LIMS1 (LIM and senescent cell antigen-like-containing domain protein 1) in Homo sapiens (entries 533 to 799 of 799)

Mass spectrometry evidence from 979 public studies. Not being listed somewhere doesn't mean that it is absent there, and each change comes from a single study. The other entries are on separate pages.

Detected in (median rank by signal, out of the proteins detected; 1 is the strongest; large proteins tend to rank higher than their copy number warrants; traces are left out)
Huh7 cells; no. 3200 of 7400 (9 studies, middle half 2200 to 3400)
skull bone marrow; no. 2500 of 4300 (1 study)
MEL202 R625G-DEG cells; no. 3400 of 7900 (1 study)
jejunal mucosa; no. 3100 of 6400 (1 study)
K029A cells; no. 3100 of 6600 (1 study)
colorectal cancer organoids; no. 3000 of 6200 (3 studies, 1700 to 3500)
MCF-7 cells; no. 3300 of 7200 (13 studies, middle half 2700 to 3500)
2102Ep cells; no. 2200 of 3200 (1 study)
prostate cancer cells; no. 3800 of 9600 (1 study)
JJN-3 cells; no. 3500 of 8400 (1 study)
A1847 cells; no. 2600 of 4400 (1 study)
NLF cells; no. 2300 of 3600 (1 study)
organotypic epidermis; no. 3200 of 6700 (1 study)
hematopoietic stem cells; no. 2300 of 3500 (1 study)
LGG275 astrocytoma cells; no. 2800 of 5300 (1 study)
NALM-6 cells; no. 3500 of 8100 (1 study)
C3A cells; no. 2300 of 3400 (1 study)
brain organoids (Homo sapiens with Oropouche virus); no. 2800 of 5200 (1 study)
T47D cells; no. 3100 of 6400 (2 studies, 2500 to 3800)
MDA-MB-231-LM2 cells; no. 2900 of 5600 (1 study)
OE33 cells; no. 2900 of 5500 (1 study)
cerebellum; no. 2400 of 3700 (1 study)
KBM-7 cells; no. 3400 of 7500 (1 study)
Huh7 xenograft tumor (Homo sapiens with Mus musculus); no. 2600 of 4400 (1 study)
A375R cells; no. 3000 of 5600 (1 study)
transplanted colon organoids; no. 2800 of 4700 (1 study)
NCI-H23 cells; no. 3100 of 6100 (2 studies, 1700 to 4500)
PEO1 cells; no. 3200 of 6300 (1 study)
A431 cells; no. 3200 of 6200 (2 studies, 2500 to 3900)
embryonic stem cells; no. 3700 of 8100 (4 studies, 2400 to 5600)
colon cancer cells; no. 3200 of 6100 (1 study)
PNT1A cells; no. 3000 of 5300 (1 study)
tonsil; no. 2900 of 5000 (1 study)
bladder cancer cell lines; no. 2900 of 4900 (1 study)
A673 cells; no. 3200 of 5900 (2 studies, 2800 to 3600)
HK-2 cells; no. 2800 of 4600 (2 studies, 2500 to 3200)
entorhinal cortex; no. 2900 of 4800 (1 study)
occipital cortex; no. 2600 of 3800 (1 study)
SK-N-BE(2) cells; no. 3400 of 6600 (2 studies, 2600 to 4200)
HMy2.C1R cells; no. 3700 of 7700 (1 study)
intestinal organoid monolayers (Homo sapiens with microbial community); no. 3400 of 6300 (1 study)
parietal cortex; no. 2600 of 3700 (1 study)
colon organoids; no. 3700 of 7500 (1 study)
OV231 cells; no. 3600 of 7200 (1 study)
143B cells; no. 2900 of 4500 (1 study)
double-positive cells; no. 3300 of 5800 (1 study)
enteroids; no. 3400 of 6300 (1 study)
medulloblastoma; no. 3800 of 7700 (2 studies, 3400 to 4100)
SK-BR-3 cells; no. 3300 of 5700 (2 studies, 2700 to 3800)
451Lu cells; no. 2700 of 4000 (1 study)
cerebral organoids; no. 3400 of 6100 (5 studies, 2800 to 3800)
BE(2)-C cells; no. 3200 of 5400 (2 studies, 2400 to 4000)
CA1 region of hippocampus; no. 3200 of 5300 (1 study)
stem cell-derived cerebral organoids; no. 3300 of 5600 (1 study)
hippocampus; no. 3000 of 4800 (3 studies, 2800 to 3400)
temporal cortex; no. 3200 of 5300 (1 study)
Flp-In 293 cells; no. 3900 of 7700 (1 study)
pluripotent stem cells; no. 3300 of 5600 (1 study)
Huh7 cells (Homo sapiens with SARS coronavirus); no. 3600 of 6500 (1 study)
patient-derived tumoroids; no. 3700 of 6600 (1 study)
primary hepatocytes; no. 3400 of 5400 (2 studies, 2600 to 4100)
kidney tubules; no. 3200 of 5000 (1 study)
LNCaP AI cells; no. 3800 of 6700 (1 study)
medulloblastoma tumor; no. 4200 of 8300 (1 study)
jejunal enteroids; no. 3800 of 6700 (1 study)
skin tumor; no. 3800 of 6500 (1 study)
neurons; no. 3600 of 5800 (1 study)
GP2d cells; no. 3800 of 6200 (1 study)
intestinal epithelial cell monolayers; no. 3600 of 5500 (1 study)
KM12 cells; no. 4000 of 6700 (1 study)
Ewing sarcoma cells; no. 4200 of 7300 (1 study)
KYSE-270 cells; no. 4600 of 8300 (1 study)
iPSC-derived dopaminergic neurons; no. 4800 of 8800 (1 study)
N/TERT-1 keratinocytes; no. 4300 of 6900 (1 study)
SU.86.86 cells; no. 4700 of 7900 (1 study)
hippocampal graft (Homo sapiens with Mus musculus); no. 4700 of 7600 (1 study)
jejunal enterocytes; no. 4300 of 6200 (1 study)
Huh7 cells (Homo sapiens with MERS coronavirus); no. 4700 of 6900 (1 study)
TT cells; no. 5200 of 8100 (1 study)
HEK293 Flp-In cells; no. 5400 of 8400 (1 study)

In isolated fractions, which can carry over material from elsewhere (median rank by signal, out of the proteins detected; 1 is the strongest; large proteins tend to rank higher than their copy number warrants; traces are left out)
IMR-90 cells, insoluble fraction; no. 29 of 7300 (1 study)
platelets, secretome; no. 68 of 1900 (1 study)
platelets, extracellular vesicles; no. 45 of 570 (2 studies, 43 to 47)
UM-UC-3 cells, extracellular matrix; no. 82 of 650 (1 study)
MDA-MB-231 cells, exosomes; no. 75 of 530 (1 study)
cerebral cortex, microvessels; no. 260 of 6100 (1 study)
engineered vascular tissue, ECM-enriched extract (guanidine); no. 410 of 7800 (1 study)
iPSC-derived cardiac fibroblast matrix, decellularized extracellular matrix; no. 380 of 5700 (1 study)
PANC-1 cells, extracellular vesicles; no. 290 of 2500 (1 study)
blood plasma, extracellular vesicles; no. 180 of 930 (7 studies, 140 to 260)
iPSC-derived astrocytes, extracellular vesicles; no. 370 of 3600 (1 study)
C91/PL cells, virions (Homo sapiens with Human T-lymphotropic virus 1); no. 300 of 2100 (1 study)
leukocyte- and platelet-rich fibrin, culture medium; no. 200 of 900 (1 study)
aorta, heparin cation exchange peak; no. 300 of 1900 (1 study)
blood plasma, depleted of abundant proteins; no. 340 of 2200 (5 studies, 88 to 460)
engineered vascular tissue, soluble extract; no. 670 of 8100 (1 study)
fibroblasts, organelles (Homo sapiens with Murine respirovirus); no. 680 of 6700 (1 study)
aorta, whole extract; no. 380 of 2000 (1 study)
fibroblasts, organelles; no. 710 of 6700 (1 study)
placenta, extracellular matrix; no. 290 of 1100 (1 study)
HEK293T cells, extracellular vesicles; no. 570 of 4200 (1 study)
ARPE-19 cells, extracellular vesicles; no. 380 of 1700 (1 study)
breast adipose tissue, extracellular vesicles; no. 440 of 2300 (1 study)
iPSC-derived astrocytes, extracellular vesicles (Homo sapiens with JC polyomavirus); no. 560 of 3600 (1 study)
aorta, anion exchange late peak; no. 390 of 1700 (1 study)
brain microvascular endothelial cells, extracellular vesicles; no. 520 of 2900 (1 study)
K562 cells, lysosomal insoluble fraction; no. 650 of 3600 (1 study)
fibroblasts, nucleus; no. 940 of 6600 (1 study)
fibroblasts, nucleus (Homo sapiens with Murine respirovirus); no. 950 of 6600 (1 study)
foreskin fibroblasts, cytoplasm; no. 1000 of 5900 (1 study)
HIPEC cells, extracellular vesicles; no. 660 of 2200 (1 study)
metastatic melanoma tissue, extracellular vesicles; no. 1100 of 6000 (1 study)
LAPC-4 cells, extracellular vesicles; no. 1100 of 5600 (1 study)
glioblastoma cells, mitochondria-associated membranes; no. 1400 of 7500 (1 study)
HUVEC, culture medium; no. 910 of 3100 (1 study)
neuroblastoma xenograft, plasma membrane; no. 1100 of 4400 (1 study)
fibroblasts, cytosol; no. 1600 of 6100 (1 study)
fibroblasts, cytosol (Homo sapiens with Murine respirovirus); no. 1700 of 5900 (1 study)
HEK293F cells, cytoplasm; no. 1700 of 5700 (1 study)
IMR-90 cells, soluble fraction; no. 1900 of 7100 (1 study)

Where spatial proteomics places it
cytoplasm (UniProt gives cell junction and focal adhesion); MRC-5 cells, fibroblasts, liver
cytosol (UniProt gives cell junction and focal adhesion); HEK293 cells, SGBS adipocytes, SGBS preadipocytes

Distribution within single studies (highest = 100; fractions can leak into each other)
autonomic ganglia cancer cell lines 100, thyroid cancer cells 60, kidney cancer cell lines 47, central nervous system cancer cell lines 36, down to biliary tract cancer cell lines 14
HCC1143 cells 100, CAL-51 cells 82, BT-20 cells 78, MDA-MB-157 cells 65, down to T47D cells 44
hepatic stellate cells 100, liver sinusoidal endothelial cells 57, Kupffer cells 37, hepatocytes 2
foreskin fibroblasts 100, embryoid bodies 35, induced pluripotent stem cells 29
foreskin fibroblasts 100, embryoid bodies 57, embryonic stem cells 45
foreskin fibroblasts 100, embryoid bodies 55, embryonic stem cells 39
HEL92.1.7 cells 100, U-937 cells 97, Mono-Mac-6 cells 76, ME-1 cells 75, down to EOL-1 cells 36
RPMI-7951 cells 100, SK-MEL-1 cells 52, SH-4 cells 32, SK-MEL-3 cells 29, down to A375 cells 25
foreskin fibroblasts 100, 2102Ep cells 20
iPSC-derived endothelial cells 100, HUVEC 72, induced pluripotent stem cells 8
adipocytes 100, white adipose tissue 51, stromal vascular fraction 28
U2OS cells 100, RPE1 cells 84, HCT116 cells 41, HEK293T cells 32
HLF cells 100, SNU-182 cells 96, SNU-387 cells 96, HuH-1 cells 75, down to PH5CH hepatocytes 44
PANC-1 cells 100, Panc 10.05 cells 96, AsPC-1 cells 94, SW1990 cells 92, down to MIA PaCa-2 cells 37
HLF cells 100, SNU-182 cells 96, SNU-387 cells 95, HuH-1 cells 76, down to PH5CH cells 44
GIN28 cells 100, GIN8 cells 65, astrocytes 51, GIN31 cells 48
SK-OV-3 cells 100, KURAMOCHI cells 83, JHOC-5 cells 48, CaOV3 cells 46, down to NIH:OVCAR-3 cells 29
gastric tumor stroma 100, gastric tumor tissue 24, gastric tumor tissue immune cells 24

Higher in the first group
human A375 melanoma cells | gemcitabine (20 nM, 24 h) vs untreated | 1.6-fold (n=3)
differentiated polarized monolayers of human ARPE-19 cells | LPS (24 h) vs untreated | 1.3-fold (n=3)
blood plasma fractions of elderly patients after depletion of abundant proteins | activated platelet-rich plasma vs platelet-poor plasma | 71-fold (n=32)
embryoid bodies differentiated from human HS980 embryonic stem cells vs human HS980 embryonic stem cells | embryoid body differentiation vs undifferentiated stem cells | 1.3-fold (n=3)
human EW-22 Ewing sarcoma cells with doxycycline-inducible EWSR1-FLI1 shRNA | doxycycline-induced EWSR1-FLI1 knockdown vs untreated | 1.5-fold (n=3)
human GSC456 glioblastoma stem cells | YRDC knockdown vs control knockdown, both in high threonine medium | 1.3-fold (n=4)
human HCCLM3 hepatocellular carcinoma cells | TGFB1 (10 ng/mL, 48 h) vs untreated | 1.6-fold (n=3)
human HL-60 clone 15 cells | sodium butyrate (0.5 mM, 5 days) vs undifferentiated | 1.5-fold (n=4)
human imBMEP-A immortalized bone marrow erythroid progenitor cells | day 7 vs day 0 of differentiation | 2-fold (n=8)
proliferative early-passage human IMR90 lung fibroblasts | Inflachromene (5 days) vs untreated | 1.6-fold (n=3)
induced hepatocytes differentiated from human iPSCs in culture vs human induced pluripotent stem cells | induced hepatocytes vs iPSCs, both control | 1.8-fold (n=5)
H9 human embryonic stem cells differentiating into induced neurons by NGN2 induction | day 1 vs day 0 of neuronal differentiation | 1.7-fold (n=2)
H9 human embryonic stem cells differentiating into induced neurons by NGN2 induction | day 2 vs day 0 of neuronal differentiation | 1.7-fold (n=2)
H9 human embryonic stem cells differentiating into induced neurons by NGN2 induction | day 4 vs day 0 of neuronal differentiation | 1.8-fold (n=2)
H9 human embryonic stem cells differentiating into induced neurons by NGN2 induction | day 6 vs day 0 of neuronal differentiation | 1.7-fold (n=2)
human iPSC-derived cardiomyocytes | day 60 vs day 5 of maturation, cTnC D65A mutant | 5.3-fold (n=3)
human iPSC-derived endothelial cells vs human induced pluripotent stem cells | iPSC-derived endothelial cells (day 21) vs undifferentiated iPSCs | 13-fold (n=3)
human induced pluripotent stem cells differentiated into keratinocytes in culture | day 17 of differentiation vs day 0 | 1.9-fold (n=5)
human K562 cells with SNORD127 gene inactivated | PMA vs untreated, in SNORD127-inactivated cells | 1.8-fold (n=3)
human K562 cells with SNORD91A gene inactivated | PMA vs untreated, in SNORD91A-inactivated cells | 1.8-fold (n=4)
lysosomes isolated by Lyso-IP from human K562 CRISPRi cells (total lysosomal extract) | ATP6V1E1 knockdown vs non-targeting control | 1.3-fold (n=3)
human K562 chronic myeloid leukemia cells and their imatinib-resistant derivative ImR | imatinib-resistant ImR vs parental K562, both drug-free | 1.3-fold (n=4)
formalin-fixed paraffin-embedded liver tissue from patients with hepatocellular carcinoma | lymphocyte-rich hepatocellular carcinoma vs adjacent normal tissue | 2-fold (n=13)
RIPA-soluble protein fraction of human liver tissue | severe alcohol-related hepatitis vs healthy liver | 3-fold (n=11)
RIPA-soluble protein fraction of human liver tissue | alcohol-related cirrhosis vs healthy liver | 2.7-fold (n=11)
RIPA-insoluble protein fraction of human liver tissue | severe alcohol-related hepatitis vs healthy liver | 2-fold (n=11)
human MCF10A cells | TGF-β1 (10 days) vs untreated | 2.1-fold (n=2)
formalin-fixed paraffin-embedded pancreas tissue from people | pancreatic ductal adenocarcinoma vs normal | 2.1-fold (n=9)
human SH-SY5Y neuroblastoma cells | heterozygous USP7 knockout vs wild type, differentiated | 1.9-fold (n=3)
human SH-SY5Y neuroblastoma cells | FT671 vs DMSO, undifferentiated | 1.5-fold (n=3)
sonicate fluid from arthroplasty components removed at revision surgery from people | periprosthetic joint infection vs non-infectious arthroplasty failure | 1.7-fold (n=24)
PMA-differentiated human THP-1 macrophages vs human THP-1 cells | PMA-differentiated M0 macrophages vs undifferentiated THP-1 monocytes | 1.9-fold (n=3)
human U1 promonocytic cells latently infected with HIV-1 | prostratin vs untreated | 1.6-fold (n=3)
tissue-engineered human veins | reconditioning with whole blood vs decellularized | 2.2-fold (n=15)

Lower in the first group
adrenal gland tissue from children | adrenocortical tumour vs normal adrenal tissue | 2-fold (n=32)
primary human brain astrocytes cultured from healthy cortical tissue | SARS-CoV-2 infection vs mock | 1.7-fold (n=3)
primary human brain astrocytes cultured from healthy cortical tissue | HIV-1 and SARS-CoV-2 co-infection vs mock | 1.9-fold (n=3)
brain microvessels isolated from post-mortem human cortex | development group (neonates and infants) vs children and adults | 2.3-fold (n=10)
human cerebral organoids derived from stem cells | day 25 vs day 0 of differentiation | 1.4-fold (n=4)
normal human dermal fibroblasts cultured in vitro | conversion into adipocyte-like cells vs non-converted fibroblasts | 1.8-fold (n=6)
human neural stem cells differentiated in culture for 14 days vs human neural stem cells in culture | 14 days of differentiation (PBS) vs undifferentiated | 2.6-fold (n=3)
human HCT116 cells | indisulam (24 h) vs DMSO | 1.5-fold (n=6)
human HEK293T cells | DMAC1 knockout vs wild type | 1.6-fold (n=3)
human HEK293T cells | ATP5PD knockout vs wild type | 1.5-fold (n=3)
human Hep3B hepatoma cells with endogenous PNPLA3 (HiBiT-tagged) | PNPLA3-I148M vs wild-type PNPLA3 | 1.3-fold (n=8)
human HFF-1 foreskin fibroblasts | HCMV infection (72 h) vs mock, in wild-type cells | 2-fold (n=4)
human HFF-1 foreskin fibroblasts | HCMV infection (72 h) vs mock, in ZAP knockout cells | 1.5-fold (n=4)
human HL-60 acute myeloid leukemia cells | venetoclax-azacitidine resistant subline vs parental | 2.7-fold (n=4)
human Huh7 hepatoma cells | 10 mM FAC with copper vs untreated | 2.1-fold (n=4)
human Huh7 hepatoma cells | 10 mM FAC with copper vs 10 mM FAC alone | 1.6-fold (n=4)
H9 human embryonic stem cells differentiating into induced neurons by NGN2 induction | day 10 vs day 0 of neuronal differentiation | 1.5-fold (n=2)
human iPSC-derived NGN2-induced glial-free excitatory neurons (igNeurons) differentiated from iPSCs | day 40 neurons vs undifferentiated iPSCs | quantified only in iPSC day 0 (n=3)
human iPSC-derived cells carrying doxycycline-inducible NGN2, cultured feeder-free | day 7 of neuronal induction vs undifferentiated iPSCs | 2.2-fold (n=3)
human iPSC-derived cells carrying doxycycline-inducible NGN2, cultured feeder-free | day 14 of neuronal induction vs undifferentiated iPSCs | 2-fold (n=3)
infrarenal abdominal aorta tissue from human adults | aneurysm tissue without thrombus vs control aorta | 2.2-fold (n=5)
human KOLF2.1J iPSCs differentiated into neurons in culture | day 7 of neuronal differentiation vs undifferentiated iPSCs | 1.9-fold (n=5)
human KOLF2.1J iPSCs differentiated into neurons in culture | day 10 of neuronal differentiation vs undifferentiated iPSCs | 1.9-fold (n=5)
human KOLF2.1J iPSCs differentiated into neurons in culture | day 14 of neuronal differentiation vs undifferentiated iPSCs | 2.2-fold (n=5)
human KOLF2.1J iPSCs differentiated into neurons in culture | day 21 of neuronal differentiation vs undifferentiated iPSCs | 2.4-fold (n=5)
human KOLF2.1J iPSCs differentiated into neurons in culture | day 28 of neuronal differentiation vs undifferentiated iPSCs | 2.4-fold (n=5)
human Ff-I01 iPSCs differentiated into hepatocyte-like cells in 2D culture | day 7 of differentiation vs day 0 iPSCs | 1.4-fold (n=3)
human Ff-I01 iPSCs differentiated into hepatocyte-like cells in 2D culture | day 17 of differentiation vs day 0 iPSCs | 1.7-fold (n=2)
human K029A melanoma cells | chronic BRAF-inhibitor resistant vs parental, both DMSO-treated | 1.9-fold (n=3)
liver tissue from patients with hepatocellular carcinoma | hepatocellular carcinoma tumor vs adjacent non-tumor tissue | 1.6-fold (n=124)
liver tissue of hepatocellular carcinoma patients | hepatocellular carcinoma tumor vs matched adjacent non-tumor tissue | 1.7-fold (n=8)
human LNCaP prostate cancer cells vs human RWPE-1 benign prostate epithelial cells | LNCaP prostate cancer cells vs benign RWPE-1 cells, both in MEM | 2.5-fold (n=3)
lung tissue of non-small cell lung cancer patients | lung tumor vs normal tumor-adjacent tissue | 2-fold (n=25)
human MDA-MB-231 breast cancer cells | CD44 siRNA knockdown vs control | 1.3-fold (n=3)
human MDA-MB-468 breast cancer cells | CD44 siRNA knockdown vs control | 1.4-fold (n=3)
WHO grade I meningioma tumour tissue from patients | formalin-fixed paraffin-embedded vs fresh frozen preservation | 2.1-fold (n=8)
in vitro polarized macrophages derived from blood monocytes of healthy donors | M1 polarization (LPS + IFN-gamma) vs M2 polarization (IL-4 + IL-13) | 1.6-fold (n=3)
human NB1 neuroblastoma cells | ALKAL2 with lorlatinib vs ALKAL2 alone, 24 h | 1.7-fold (n=2)
human OE33 oesophageal adenocarcinoma cells | radioresistant OE33R vs parental radiosensitive OE33P | 1.5-fold (n=4)
human PaTu-8902 pancreatic cancer cells | 500 nM brequinar (7 days) vs DMSO | 1.3-fold (n=3)
patient-derived organoids from metastatic prostate cancer (line B110L) | olaparib plus abiraterone (24 h) vs untreated | 1.5-fold (n=2)
patient-derived organoids from metastatic prostate cancer (line B110L) | olaparib plus abiraterone vs olaparib alone (24 h) | 1.6-fold (n=2)
human ReNcell neural stem cells differentiated into neurons | day 18 vs day 0 of neuronal induction, 3D culture | 1.3-fold (n=2)
human SH-SY5Y neuroblastoma cells | differentiated vs undifferentiated, wild type | 3.5-fold (n=3)
human U251 glioblastoma cells under continuous temozolomide treatment | temozolomide for 6 days vs untreated | 2.6-fold (n=5)
human U-2 OS osteosarcoma cells | CPSF6 knockdown vs non-silencing control, both at 37 °C | 1.7-fold (n=4)
human U-2 OS osteosarcoma cells | CPSF6 knockdown vs non-silencing control, both at 39 °C | 1.7-fold (n=4)
human UM-Chor1 chordoma cells expressing Cas9 | TBXT-inhibiting DARPin D4 vs control DARPin E3_5, both with non-targeting sgRNA | 3.8-fold (n=3)
human UM-Chor1 chordoma cells expressing Cas9 | TBXT-inhibiting DARPin D4 vs control DARPin E3_5, both with IGFBP3 knockout | 3.2-fold (n=3)

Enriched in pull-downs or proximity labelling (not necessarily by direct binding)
streptavidin pull-downs of BN2-labeled proteins from human cells with doxycycline-inducible APEX2-ILK | APEX2-ILK induced vs not induced | 29-fold (n=3)
anti-GFP pull-downs from human HEK293 cells | GFP-NRBP1 pull-down vs wild-type cells (no GFP), untreated | 2.1-fold (n=5, technical repeats)
anti-GFP pull-downs from human HEK293 cells | GFP-NRBP1 pull-down vs wild-type cells (no GFP), both treated with 0.5 M sorbitol for 30 min | 2.1-fold (n=5, technical repeats)
pull-downs from the nuclear fraction of DSP-crosslinked human HEK293-F cells | anti-CCT3 IP vs mock IgG IP, nuclear fraction | quantified only in nucleus CCT3 (n=4)
antibody-guided proximity-labeling pull-downs from human HEK293T cells | anti-TOMM20 antibody vs control IgG | 7.1-fold (n=3)
anti-GFP pull-downs from human HEK293T cells transiently expressing GFP-fusion proteins | GFP-TRIB3 N-terminal deletion pull-down vs GFP alone | 8.9-fold (n=3)
Virotrap particle anti-FLAG pull-downs from human HEK293T cells | PXN full-length pull-down vs eDHFR control | quantified only in PXN full-length (n=3)
anti-FLAG pull-downs from human Huh7 cells | ATG7(2) pull-down vs empty vector pull-down | 2.1-fold (n=3)
anti-FLAG pull-downs from human Huh7 cells | ATG7(2) pull-down vs uninduced control pull-down | 2.4-fold (n=3)
streptavidin pull-downs from human NB4 promyelocytic leukemia cells differentiated with ATRA for 7 days | BirA-KINDLIN3 vs wild type, both with biotin | 3.4-fold (n=3)
anti-GFP nanobody pull-downs from nuclear extracts of human U2OS cells | YFP-PML pull-down vs wild-type control pull-down, both untreated | 2.5-fold (n=4)
streptavidin pull-downs from human U87MG glioma cells | surface-biotinylated capture vs control capture, hypoxia | 9.3-fold (n=3)
streptavidin pull-downs from human U87MG glioma cells | endocytosed biotinylated capture vs control capture, hypoxia | 10-fold (n=3)

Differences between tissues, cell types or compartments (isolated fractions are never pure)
Homo sapiens | embryonal carcinoma cells vs foreskin fibroblasts | 4.3-fold lower (n=3)
Homo sapiens | primary adipocytes vs stromal vascular fraction | 3.3-fold higher (n=7)
Homo sapiens | cancer-associated fibroblasts vs cancer cell lines | 2.7-fold higher (n=3)
Homo sapiens cardiac progenitor cells extracellular vesicles | P1 subpopulation vs unfractionated bulk sEVs | 1.8-fold higher (n=4)
Homo sapiens CD4+ T cells | nucleus vs cytosol, resting cells | 4-fold lower (n=3)
Homo sapiens CD4+ T cells | membrane/organelle fraction vs cytosol, resting cells | 3-fold lower (n=3)
cortical brain tissue of healthy adult humans | isolated cerebral vessels vs bulk cortical tissue | 5.4-fold higher (n=4)
Homo sapiens | cultured fibroblasts vs cultured keratinocytes | 3.1-fold higher (n=5)
laser-capture microdissected formalin-fixed lung tissue from humans | epithelium overlying fibroblastic foci vs IPF alveoli | 1.5-fold lower (n=11)
laser-microdissected epithelial cells from human fallopian tube lesions and high-grade serous carcinoma | FOXJ1-positive vs FOXJ1-negative epithelium | 1.6-fold lower (n=25)
Homo sapiens | fibroblasts vs iPSCs | 3.5-fold higher (n=3)
Homo sapiens | foreskin fibroblasts vs H9 embryonic stem cells | 2.2-fold higher (n=3)
Homo sapiens | foreskin fibroblasts vs HS980 embryonic stem cells | 2.4-fold higher (n=3)
Homo sapiens foreskin fibroblasts | nuclear vs cytoplasmic fraction, mock-infected | 3-fold lower (n=3)
Homo sapiens | tumor cell regions vs cancer-associated fibroblast regions | 3.8-fold lower (n=3)
Homo sapiens HEK293F cells | nuclear fraction vs cytoplasmic fraction | 1.7-fold lower (n=4)
Homo sapiens | hepatic stellate cells vs hepatocytes | 32-fold higher (n=3)
Homo sapiens | HUVECs vs iPSCs | 9.1-fold higher (n=3)
extracellular vesicles from conditioned medium of human Jurkat cells | 30,000 g pellet vs 10,000 g pellet | 2-fold higher (n=3)
extracellular vesicles from conditioned medium of human Jurkat cells | 100,000 g pellet vs 10,000 g pellet | 3.6-fold higher (n=3)
Homo sapiens | KURAMOCHI vs OVSAHO cells | 2.7-fold higher (n=6)
Homo sapiens | KURAMOCHI vs NIHOVCAR3 cells | 2.7-fold higher (n=6)
Homo sapiens | KURAMOCHI vs CAOV3 cells | 1.8-fold higher (n=6)
Homo sapiens | liver sinusoidal endothelial cells vs hepatocytes | 23-fold higher (n=3)
laser-microdissected formalin-fixed paraffin-embedded lung sections from people with idiopathic pulmonary fibrosis | blood vessels vs alveoli | 2.6-fold higher (n=3)
Homo sapiens | hSYN1::dTomato+ neurons vs SOX2::EGFP+ progenitors at day 40 | 1.6-fold lower (n=3)
Homo sapiens | hSYN1::dTomato+ neurons vs SOX2::EGFP+ progenitors at day 60 | 1.5-fold lower (n=3)
Homo sapiens | hSYN1::dTomato+ neurons vs SOX2::EGFP+ progenitors at day 90 | 1.5-fold lower (n=3)
Homo sapiens | hSYN1::dTomato+ neurons vs SOX2::EGFP+ progenitors at day 120 | 1.3-fold lower (n=3)
Homo sapiens | whole adipose tissue vs stromal vascular fraction | 1.9-fold higher (n=7)

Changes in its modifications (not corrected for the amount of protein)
T321 phosphorylation (P48059): human PANC-1 pancreatic carcinoma cells | vvDD-IL2 vaccinia virus infection vs mock | 1.5-fold higher (n=4)